# rsmH – Ribosomal RNA small subunit methyltransferase H, Akkermansia muciniphila

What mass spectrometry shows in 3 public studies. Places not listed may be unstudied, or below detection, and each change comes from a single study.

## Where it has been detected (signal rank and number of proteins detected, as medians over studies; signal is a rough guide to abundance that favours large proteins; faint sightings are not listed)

cultured cells | rank 680 of 1400 (2 studies, 520 to 840)

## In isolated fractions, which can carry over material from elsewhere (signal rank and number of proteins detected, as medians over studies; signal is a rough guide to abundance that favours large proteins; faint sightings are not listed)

cultured cells, extracellular vesicles | rank 350 of 1200 (1 study)

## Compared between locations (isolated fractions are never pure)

secreted fractions of Akkermansia muciniphila culture medium | extracellular vesicles vs EV-free supernatant | 2.3× higher (n=3)